DXO (Decapping and exoribonuclease protein), Homo sapiens

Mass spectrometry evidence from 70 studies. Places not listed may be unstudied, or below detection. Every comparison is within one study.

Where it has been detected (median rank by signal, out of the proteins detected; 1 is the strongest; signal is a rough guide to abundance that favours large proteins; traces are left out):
RCC4 cells  #970 of 6300 (1 study)
cerebral organoids  #3300 of 6100 (1 study)
melanoma cells  #3700 of 7400 (1 study)
PANC-1 cells  #3900 of 8500 (2 studies, 3700 to 4200)
iPSC-derived cardiomyocytes  #3800 of 6500 (1 study)
MAST109 cells  #4400 of 8700 (1 study)
Mast97 cells  #4500 of 8700 (1 study)
KCNR cells  #4600 of 8700 (1 study)
liver sinusoidal endothelial cells  #4100 of 6800 (1 study)
AML cells  #4100 of 6600 (1 study)
DAOY cells  #4300 of 7000 (1 study)
K562 cells  #4500 of 7900 (2 studies, 4300 to 4800)
MCF-7 cells  #4800 of 8200 (2 studies, 4300 to 5200)
U2OS cells  #5100 of 8700 (3 studies, 4600 to 6100)
SH-SY5Y cells  #5100 of 8700 (5 studies, 3600 to 5800)
osteosarcoma cells  #4600 of 7100 (1 study)
patient-derived tumoroids  #4500 of 6600 (1 study)
OV81.2 cells  #4600 of 7200 (1 study)
SW1463 cells  #5100 of 8600 (1 study)
HEK293T cells  #4600 of 7000 (7 studies, 1800 to 5800)
HEK293 Flp-In cells  #5100 of 8400 (1 study)
dermal microvascular endothelial cells  #4500 of 6500 (1 study)
Flp-In 293 cells  #5100 of 7700 (1 study)
medulloblastoma  #5100 of 7700 (2 studies, 4900 to 5300)
NCI-H929 cells  #5400 of 8500 (1 study)
medulloblastoma tumor  #5400 of 8300 (1 study)
Merkel cell carcinoma xenograft tumor (Homo sapiens with Mus musculus)  #6100 of 11000 (1 study)
HEK293 cells  #5200 of 7700 (9 studies, middle half 4300 to 5600)
SK-N-BE(2) cells  #5200 of 7600 (1 study)
induced pluripotent stem cells  #5300 of 7900 (1 study)
SK-MEL-28 cells  #6300 of 11000 (1 study)
HepG2 cells  #5600 of 8400 (2 studies, 5000 to 6100)
Huh7 cells  #5900 of 8600 (2 studies, 4300 to 7500)
1321N1 cells  #6800 of 11000 (1 study)
T-REx-293 cells  #6200 of 8900 (1 study)
prostate cancer cells  #6600 of 9600 (1 study)
MDA-MB-468 cells  #7200 of 11000 (1 study)
LS180 cells  #7200 of 11000 (1 study)

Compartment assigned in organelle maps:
nucleus  NCI-H1975 cells, NCI-H2009 cells

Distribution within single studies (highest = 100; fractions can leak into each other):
BT-549 cells 100, MCF7 cells 84, HCC70 cells 82, HCC1569 cells 73, down to SK-BR-3 cells 56
BT-549 cells 100, MDA-MB-468 cells 76, HCC2157 cells 72, MDA-MB-231 cells 66, down to HCC1599 cells 43
HPB-ALL cells 100, Kasumi-10 cells 93, MN-60 cells 92, 380 cells 90, down to MOLT-3 cells 45

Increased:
human 22Rv1 prostate cancer cells vs human RWPE-1 benign prostate epithelial cells; 22Rv1 prostate cancer cells vs benign RWPE-1 cells, both in MEM: 3.2x (n=3)
human Calu-3 cells; SARS-CoV-2 infection (24 h) vs mock: 1.4x (n=3)
cultured human cells (FamC set); Torin vs DMSO: 1.4x (n=4)
embryoid bodies differentiated from human hi12 iPSCs vs human hi12 induced pluripotent stem cells; embryoid bodies vs iPSCs: 1.8x (n=3)
embryoid bodies differentiated from human H9 embryonic stem cells vs human H9 embryonic stem cells; embryoid body differentiation vs undifferentiated stem cells: 1.4x (n=3)
human HCT-116 colon cancer cells; CB039 (24 h) vs DMSO: 2.4x (n=4)
human HEK293 cells; COX6B1 knockout vs wild type: 2x (n=3)
human HEK293 cells; ATP5F1B knockout vs wild type: 1.8x (n=3)
human hiPSC-derived Ngn2-induced neurons vs human hiPSCs; Ngn2-induced neurons (18 days) vs hiPSCs: 3.8x (n=2)
H9 human embryonic stem cells differentiating into induced neurons by NGN2 induction; day 6 vs day 0 of neuronal differentiation: 1.3x (n=2)
H9 human embryonic stem cells differentiating into induced neurons by NGN2 induction; day 8 vs day 0 of neuronal differentiation: 1.4x (n=2)
H9 human embryonic stem cells differentiating into induced neurons by NGN2 induction; day 10 vs day 0 of neuronal differentiation: 1.4x (n=2)
human high-grade serous ovarian cancer cells; BCL2 inhibitor (72 h) vs DMSO: 9.9x (n=3)

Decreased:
human HEK293T cells; chronic heat stress 39 °C for 4 days vs 37 °C, wild type: 1.7x (n=3)
human HepG2 cells; JMJD5 knockout vs wild type: 1.5x (n=3)
human KOLF2.1J iPSCs differentiated into neurons in culture; day 10 of neuronal differentiation vs undifferentiated iPSCs: 2x (n=5)
human KOLF2.1J iPSCs differentiated into neurons in culture; day 28 of neuronal differentiation vs undifferentiated iPSCs: 2.9x (n=5)
human K029A melanoma cells; chronic BRAF-inhibitor resistant vs parental, both DMSO-treated: 1.3x (n=3)
human SH-SY5Y neuroblastoma cells; differentiation for 10 days vs undifferentiated, wild type: 2.1x (n=3)
intact dorsal forebrain-enriched telencephalic organoids grown from human H9 embryonic stem cells; day 90 vs day 60: 1.3x (n=3)
human U2OS cells; EL133 vs DMSO: 2x (n=4)
human UM-Chor1 chordoma cells expressing Cas9; TBXT-inhibiting DARPin D4 vs control DARPin E3_5, both with IGFBP3 knockout: 2.3x (n=3)

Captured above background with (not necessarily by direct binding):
streptavidin pull-downs of BioID-labelled proteins from human Flp-In T-REx 293 cells; PIH1D1 BioID vs EGFP BioID, with FBS: quantified only in PIH1D1 FBS (n=3)
streptavidin pull-downs of BioID-labelled proteins from human Flp-In T-REx 293 cells; PIH1D1 BioID vs EGFP BioID, starvation: quantified only in PIH1D1 starved (n=3)

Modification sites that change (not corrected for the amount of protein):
K12 acetylation (O77932): human JJN3 multiple myeloma cells; KANSL2 knockout vs wild type: 1.6x lower (n=4)